## Os07g0145400 non-specific serine/threonine protein kinase in Oryza sativa

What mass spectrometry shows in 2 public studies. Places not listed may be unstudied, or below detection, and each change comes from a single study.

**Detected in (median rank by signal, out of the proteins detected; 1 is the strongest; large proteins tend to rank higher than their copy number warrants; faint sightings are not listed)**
- shoot; #1700 of 4300 (1 study)
- shoot (Oryza sativa with Rhizoctonia solani); #1700 of 4300 (1 study)
- leaf; #3200 of 7800 (1 study)

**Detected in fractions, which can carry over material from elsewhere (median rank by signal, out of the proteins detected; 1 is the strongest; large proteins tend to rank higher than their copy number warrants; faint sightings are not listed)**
- shoot, extracellular vesicles (Oryza sativa with Rhizoctonia solani); #490 of 3300 (1 study)
- shoot, extracellular vesicles; #640 of 3900 (1 study)